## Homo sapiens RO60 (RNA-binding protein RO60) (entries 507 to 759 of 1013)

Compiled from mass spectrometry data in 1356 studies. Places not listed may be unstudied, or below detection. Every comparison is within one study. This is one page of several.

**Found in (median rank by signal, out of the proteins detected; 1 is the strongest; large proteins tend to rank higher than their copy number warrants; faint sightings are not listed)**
HD-MB03 cells — rank 1300 of 4300 (2 studies, 1300 to 1400)
LX-2 cells — rank 1700 of 7300 (2 studies, 1600 to 1800)
proximal tubular epithelial cells — rank 1600 of 6400 (1 study)
HBEC3-KT cells — rank 1400 of 4600 (1 study)
bone marrow mesenchymal progenitor cells — rank 1200 of 3500 (1 study)
urine — rank 1000 of 2500 (2 studies, 550 to 1400)
451Lu cells — rank 1300 of 4000 (1 study)
HMEC-1 cells — rank 1200 of 3300 (1 study)
iPSC-derived macrophages — rank 1400 of 4500 (4 studies, 1000 to 1600)
monocytes (Homo sapiens with Zika virus) — rank 1100 of 2800 (1 study)
SW480 cells — rank 1700 of 6700 (8 studies, middle half 1500 to 2000)
glomerulus — rank 870 of 1900 (3 studies, 860 to 1700)
head and neck squamous cell carcinoma tumor — rank 1900 of 9200 (1 study)
intestinal epithelial cell monolayers — rank 1500 of 5500 (1 study)
WM-266-4 cells — rank 1000 of 2500 (1 study)
liver metastasis — rank 1700 of 7000 (1 study)
AML cells — rank 1600 of 6000 (3 studies, 1200 to 2100)
OVCAR-8 cells — rank 1600 of 6300 (2 studies, 1600 to 1700)
LPS141 cells — rank 1700 of 6600 (1 study)
HepG2 cells — rank 1600 of 6400 (18 studies, middle half 1200 to 2300)
pancreatic tumor — rank 1500 of 5100 (4 studies, 1000 to 1700)
A549 cells (Homo sapiens with Influenza B virus) — rank 1500 of 5300 (1 study)
SW620 cells — rank 1700 of 6500 (5 studies, 1200 to 1700)
left ventricle myocardium — rank 1100 of 2700 (1 study)
tumor-associated macrophages — rank 1400 of 4700 (2 studies, 1200 to 1600)
U-87 MG cells — rank 1500 of 5200 (4 studies, 930 to 1600)
menstrual blood-derived mesenchymal stem cells — rank 740 of 1300 (1 study)
HepaRG cells — rank 980 of 2200 (3 studies, 840 to 1100)
blood neutrophils — rank 1200 of 3500 (10 studies, middle half 960 to 1600)
pancreatic islets — rank 1400 of 4700 (3 studies, 640 to 1700)
Expi293F cells — rank 1200 of 3400 (1 study)
SUIT-2.028 cells — rank 870 of 1700 (1 study)
esophagus — rank 1200 of 3400 (5 studies, 820 to 1900)
UM-UC-3 cells — rank 1300 of 4100 (2 studies, 1200 to 1500)
brown adipocytes — rank 1200 of 3100 (1 study)
exocrine pancreas — rank 1600 of 5800 (2 studies, 1400 to 1800)
Capan-2 cells — rank 1300 of 3700 (2 studies, 1100 to 1500)
THP-1 cells — rank 1400 of 4400 (17 studies, middle half 930 to 1700)
metastatic tumor — rank 960 of 2100 (1 study)
liver sinusoidal endothelial cells — rank 1700 of 6800 (1 study)
iPS cells — rank 1300 of 3800 (4 studies, 1100 to 1500)
THP-1 cells (Homo sapiens with Mycobacterium marinum) — rank 1200 of 3100 (1 study)
Huh7 xenograft tumor (Homo sapiens with Mus musculus) — rank 1400 of 4400 (1 study)
neutrophils — rank 1200 of 3100 (4 studies, 590 to 1400)
KGN cells — rank 1400 of 4100 (3 studies, 950 to 1700)
colorectal tumor — rank 1400 of 4000 (5 studies, 1300 to 1900)
GP2d cells — rank 1700 of 6200 (1 study)
MCF7-TR cells — rank 1200 of 3100 (1 study)
MDA-MB-415 cells — rank 1400 of 4000 (1 study)
mitral valve — rank 1200 of 3000 (1 study)
SeAx cells — rank 1300 of 3500 (1 study)
HEL cells — rank 1600 of 5500 (1 study)
Huh7 cells (Homo sapiens with MERS coronavirus) — rank 1800 of 6900 (1 study)
liver — rank 1500 of 4700 (18 studies, middle half 1300 to 2000)
dermis — rank 1100 of 2500 (2 studies, 680 to 1500)
H4 neuroglioma cells — rank 1300 of 3500 (1 study)
KARPAS-45 cells — rank 1300 of 3400 (1 study)
granulosa cells — rank 1400 of 4000 (4 studies, 1200 to 1500)
LM3 cells — rank 1600 of 5300 (1 study)
placenta — rank 870 of 1600 (3 studies, 710 to 990)
ALL-SIL cells — rank 1300 of 3300 (1 study)
NB4 cells — rank 1500 of 4900 (2 studies, 1500 to 1600)
myotubes — rank 1100 of 2500 (3 studies, 480 to 1500)
CD8+ CAR-T cells — rank 1700 of 6400 (1 study)
OMM2.5 cells — rank 1300 of 3400 (1 study)
ML-2 cells — rank 1700 of 5800 (1 study)
circulating osteoprogenitor cells — rank 1200 of 2900 (1 study)
esophageal epithelium — rank 1100 of 2500 (1 study)
PANC-1 and stellate cell co-culture — rank 1000 of 2200 (1 study)
H226 cells — rank 1200 of 3100 (1 study)
gingival crevicular fluid (Homo sapiens with microbial community) — rank 1100 of 2500 (1 study)
limbal epithelial stem cells — rank 1400 of 4100 (1 study)
colon mucosa — rank 1400 of 3700 (4 studies, 1100 to 2000)
RPTEC/TERT1 cells — rank 1300 of 3300 (2 studies, 1200 to 1300)
Huh7 cells — rank 1900 of 7300 (10 studies, middle half 1500 to 2500)
femoral artery — rank 1400 of 3600 (1 study)
umbilical cord blood — rank 1000 of 2200 (1 study)
bone marrow leukemic blasts — rank 1100 of 2200 (1 study)
prostate — rank 1100 of 2500 (3 studies, 490 to 1400)
RCC4 cells — rank 1800 of 6300 (1 study)
HPAF-II cells — rank 1400 of 3800 (2 studies, 1200 to 1600)
Caco-2 cells — rank 1600 of 4900 (6 studies, 950 to 2400)
induced regulatory T cells — rank 1300 of 3500 (1 study)
LNCaP-abl cells — rank 980 of 1900 (1 study)
trophoblast stem cells — rank 1600 of 5200 (2 studies, 950 to 2300)
infrarenal aorta — rank 1100 of 2300 (1 study)
skin fibroblasts — rank 1500 of 4100 (9 studies, middle half 1200 to 1700)
trigeminal ganglion — rank 1100 of 2300 (1 study)
MUTZ-3 cells — rank 1500 of 4200 (1 study)
Caco-2 cells (Homo sapiens with Severe acute respiratory syndrome coronavirus 2) — rank 1600 of 5100 (4 studies, 780 to 2400)
EA.hy926 cells — rank 2100 of 7900 (2 studies, 2000 to 2100)
trophectoderm stem cells — rank 1300 of 3000 (1 study)
cerebral cortex — rank 1700 of 5500 (4 studies, 1600 to 2200)
lymph node — rank 1000 of 2000 (1 study)
intrahepatic cholangiocarcinoma cell lines — rank 1200 of 2700 (1 study)
white matter — rank 1300 of 3100 (4 studies, 880 to 1600)
dentate gyrus — rank 1600 of 4900 (1 study)
urinary bladder — rank 1600 of 4600 (1 study)
SU.86.86 cells — rank 2100 of 7900 (1 study)
cerebellum — rank 1400 of 3700 (5 studies, 780 to 2400)
OVSAHO cells — rank 1700 of 5000 (1 study)
Huh7 cells (Homo sapiens with Severe acute respiratory syndrome coronavirus 2) — rank 1800 of 5900 (2 studies, 1300 to 2400)
HEK293T cells (Homo sapiens with Severe acute respiratory syndrome coronavirus 2) — rank 1700 of 5200 (1 study)
Tig120 fibroblasts — rank 1400 of 3500 (1 study)
C-33 A cells — rank 880 of 1400 (1 study)
hTERT-BJ-5ta fibroblasts — rank 1100 of 2300 (1 study)
thyroid — rank 1000 of 1900 (1 study)
MOLT-16 cells — rank 1400 of 3400 (1 study)
temporal artery — rank 1500 of 4200 (1 study)
monocyte-derived macrophages — rank 1600 of 4300 (9 studies, middle half 1400 to 1600)
SW48 cells — rank 1400 of 3400 (1 study)
low-grade serous ovarian carcinoma cell lines — rank 1800 of 5500 (1 study)
lung adenocarcinoma cells — rank 1800 of 5600 (3 studies, 720 to 2000)
microglia — rank 2100 of 7200 (1 study)
A549 cells (Homo sapiens with Severe acute respiratory syndrome coronavirus 2) — rank 1500 of 4100 (4 studies, 1200 to 1900)
kidney tubules — rank 1700 of 5000 (1 study)
fibroblastic foci — rank 1100 of 2000 (2 studies, 830 to 1300)
ES-2 cells — rank 1700 of 4800 (1 study)
primary hepatocytes — rank 1800 of 5400 (2 studies, 1700 to 1800)
oral squamous cell carcinoma tissue — rank 1000 of 1700 (1 study)
SW1710 cells — rank 1200 of 2500 (1 study)
testis — rank 1900 of 5700 (1 study)
LN-229 cells — rank 1300 of 2900 (1 study)
hepatic stellate cells — rank 2000 of 6400 (1 study)
SUP-T1 cells — rank 1300 of 2700 (2 studies, 1200 to 1400)
prefrontal cortex — rank 1000 of 1600 (3 studies, 910 to 2100)
ACH-3P cells — rank 1300 of 2600 (1 study)
mature scar — rank 940 of 1400 (1 study)
2102Ep cells — rank 1400 of 3200 (1 study)
metastatic pancreatic ductal adenocarcinoma tumor — rank 2100 of 7000 (1 study)
kidney cortex — rank 1400 of 3100 (3 studies, 620 to 1500)
OV81.2 cells — rank 2100 of 7200 (1 study)
temporal cortex — rank 1700 of 4800 (2 studies, 1600 to 1900)
myospheres — rank 1200 of 2500 (1 study)
enteroids — rank 2000 of 6300 (1 study)
SF188 cells — rank 1300 of 2800 (1 study)
HPB-ALL cells — rank 1400 of 3200 (1 study)
left atrial appendage — rank 1200 of 2200 (1 study)
exocrine pancreas parenchyma — rank 1300 of 2500 (1 study)
premotor cortex — rank 1500 of 3700 (1 study)
A431/CCKBR cells — rank 1500 of 3500 (1 study)
frontal cortex — rank 1600 of 4100 (3 studies, 550 to 2000)
AC16 cells (Homo sapiens with Severe acute respiratory syndrome coronavirus 2) — rank 1700 of 4400 (1 study)
CCRF-CEM cells — rank 1500 of 3600 (1 study)
bone marrow — rank 1600 of 3800 (2 studies, 1000 to 2100)
P12-ICHIKAWA cells — rank 1500 of 3300 (1 study)
HLE-B3 cells — rank 1700 of 4600 (1 study)
KYSE-270 cells — rank 2300 of 8300 (1 study)
OVCAR-3 cells — rank 2400 of 8700 (2 studies, 1400 to 3400)
amnion — rank 1200 of 2100 (1 study)
pancreatic tumor epithelium — rank 1400 of 3200 (1 study)
sonicate fluid — rank 1300 of 2700 (1 study)
A549-ACE2 cells (Homo sapiens with Severe acute respiratory syndrome-related coronavirus) — rank 1900 of 5700 (1 study)
left ventricle — rank 1800 of 5000 (5 studies, 1100 to 2200)
right ventricle myocardium — rank 1300 of 2600 (1 study)
spleen — rank 1500 of 3200 (1 study)
IMR-32 cells — rank 1500 of 3200 (1 study)
heart — rank 1700 of 4300 (2 studies, 1600 to 1800)
visceral adipose tissue — rank 1300 of 2400 (2 studies, 990 to 1500)
H1299 cells — rank 2200 of 7300 (3 studies, 1800 to 2500)
epithelial cells — rank 1400 of 2900 (1 study)
HSB-2 cells — rank 1500 of 3300 (1 study)
ECRF24 cells — rank 1500 of 3300 (1 study)
colon organoids — rank 1500 of 3300 (3 studies, 1300 to 3400)
jejunal enteroids — rank 2200 of 6700 (1 study)
THP-1 cells (Homo sapiens with Semliki Forest virus) — rank 1900 of 4900 (1 study)
colon submucosa/wall — rank 1400 of 3000 (1 study)
bone marrow stromal stem cells — rank 1600 of 3700 (1 study)
143B cells — rank 1800 of 4500 (1 study)
OCI-AML2 cells — rank 1900 of 5200 (2 studies, 1100 to 2800)
T cells — rank 1700 of 3900 (6 studies, 1300 to 1800)
adipose-derived stem cells — rank 1500 of 3100 (1 study)
seminal vesicle — rank 1100 of 1800 (1 study)
NCI-H1650 cells — rank 1500 of 3300 (1 study)
HSMM-C3 cells — rank 1700 of 4100 (1 study)
TIG-3 cells — rank 2200 of 6700 (1 study)
colon — rank 1800 of 4400 (7 studies, 1000 to 2500)
sperm — rank 1800 of 4500 (4 studies, 740 to 3200)
low-density neutrophils — rank 1500 of 3200 (1 study)
aortic valve — rank 1700 of 3800 (1 study)
activated CD4+ T cells — rank 1600 of 3400 (1 study)
PC-3 and PC-3M cells — rank 1400 of 2600 (1 study)
ACHN cells — rank 1600 of 3400 (1 study)
myocardium — rank 1400 of 2800 (1 study)
HCC1937 cells — rank 1700 of 4100 (1 study)
cardiac microtissue — rank 1600 of 3300 (1 study)
LOUCY cells — rank 1600 of 3600 (1 study)
SEM cells — rank 2500 of 8100 (1 study)
Purkinje cells — rank 1600 of 3400 (1 study)
WI-38 cells — rank 1400 of 2500 (1 study)
LS174T cells — rank 1900 of 4700 (2 studies, 1800 to 2000)
ChiPS4 cells — rank 1700 of 3900 (1 study)
RH36 cells — rank 1800 of 4300 (1 study)
adipocytes — rank 1700 of 3700 (2 studies, 710 to 2700)
dorsolateral prefrontal cortex — rank 1500 of 2800 (1 study)
HEK293A cells — rank 1800 of 4400 (1 study)
blood — rank 1600 of 3400 (1 study)
monocytes — rank 1500 of 2900 (4 studies, 1100 to 1600)
naive pluripotent stem cells — rank 1800 of 4300 (1 study)
tumor interstitial fluid — rank 1300 of 2200 (1 study)
HPAC cells — rank 1400 of 2400 (3 studies, 1000 to 1600)
SNU-387 cells — rank 2200 of 6300 (2 studies, 2100 to 2400)
Hs 766T cells — rank 1500 of 2700 (1 study)
HPDE cells — rank 1400 of 2500 (1 study)
intermediate monocytes — rank 1800 of 4100 (1 study)
amygdala — rank 1200 of 1700 (1 study)
Caki-1 cells — rank 1500 of 2800 (2 studies)
ileum — rank 1700 of 3500 (1 study)
Huh1 cells — rank 2200 of 5900 (2 studies, 1800 to 2600)
UMRC-2 cells — rank 1400 of 2400 (1 study)
PEER cells — rank 1700 of 3400 (1 study)
rectal cancer — rank 1800 of 4000 (1 study)
IGROV1 cells — rank 2100 of 5200 (1 study)
placental villi (Homo sapiens with Zika virus) — rank 1600 of 3200 (1 study)
occipital artery — rank 1900 of 4200 (1 study)
medulla oblongata — rank 1600 of 2900 (1 study)
brainstem — rank 1800 of 4000 (1 study)
JHOC-5 cells — rank 2400 of 6900 (2 studies, 1700 to 3100)
MFM223 and MDA-MB-231 cells — rank 2400 of 6900 (1 study)
SCC-25 cells — rank 1700 of 3300 (1 study)
NCH82 cells — rank 1500 of 2600 (1 study)
macrophages — rank 1800 of 3600 (2 studies)
VL-17A cells — rank 2300 of 6100 (1 study)
pancreatic stroma — rank 1300 of 2000 (1 study)
CHP-212 cells — rank 1300 of 1900 (1 study)
placental villi — rank 1700 of 3200 (1 study)
skeletal muscle fibers — rank 1500 of 2400 (3 studies, 1100 to 1800)
interventricular septum — rank 2200 of 5400 (1 study)
carotid atherosclerotic plaque — rank 2000 of 4400 (1 study)
H1944 cells — rank 1600 of 2700 (1 study)
jejunal mucosa — rank 2500 of 6400 (1 study)
Flp-In T-REx 293 cells — rank 2800 of 8300 (1 study)
substantia nigra — rank 2200 of 5000 (2 studies, 1500 to 2800)
Caki-2 cells — rank 1800 of 3300 (1 study)
SGBS preadipocytes — rank 1600 of 2600 (1 study)
HK-2 cells — rank 2100 of 4600 (2 studies, 1300 to 2900)
meninges — rank 1600 of 2800 (2 studies, 1300 to 1900)
ascending colon — rank 1500 of 2300 (1 study)
Huh-7 Lunet cells — rank 1600 of 2700 (1 study)
786-O cells — rank 1500 of 2200 (1 study)
olfactory neuroepithelial cells — rank 1700 of 2900 (1 study)
SW1463 cells — rank 3000 of 8600 (1 study)
HBLAK cells — rank 1600 of 2400 (1 study)
RT-112 cells — rank 1600 of 2600 (1 study)
JSQ-3 cells — rank 1900 of 3300 (1 study)
temporal lobe — rank 2000 of 3800 (1 study)
platelets — rank 1900 of 3500 (3 studies, 860 to 2300)
anus — rank 1700 of 2600 (1 study)
CHLA-266 cells — rank 1700 of 2700 (1 study)
A1847 cells — rank 2200 of 4400 (1 study)
jejunal enterocytes — rank 2600 of 6200 (1 study)
NIH:OVCAR-3 cells — rank 2300 of 4900 (1 study)
WPMY-1 cells — rank 1800 of 3100 (1 study)